**Mus musculus Dkk1, Dickkopf-related protein 1**

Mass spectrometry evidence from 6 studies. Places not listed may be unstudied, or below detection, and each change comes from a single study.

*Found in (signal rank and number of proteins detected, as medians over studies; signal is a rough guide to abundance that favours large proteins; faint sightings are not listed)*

- Neuro-2a cells | rank 1000 of 3500 (1 study)
- NSC-34 cells | rank 1900 of 6300 (1 study)
- somites | rank 5500 of 7800 (1 study)

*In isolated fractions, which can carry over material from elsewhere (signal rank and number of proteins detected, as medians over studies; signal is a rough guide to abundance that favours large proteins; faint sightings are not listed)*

- blood serum, depleted of abundant proteins | rank 160 of 1700 (2 studies, 120 to 200)

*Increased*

- bispecific anti-sclerostin/DKK1 antibody vs vehicle, in chronic kidney disease mice, in tibial cortical bone of adult male C57BL/6JCrl mice with bone marrow removed: 61x (n=5)
- bispecific anti-sclerostin/DKK1 antibody vs vehicle, in control-diet mice, in tibial cortical bone of adult male C57BL/6JCrl mice with bone marrow removed: 83x (n=5)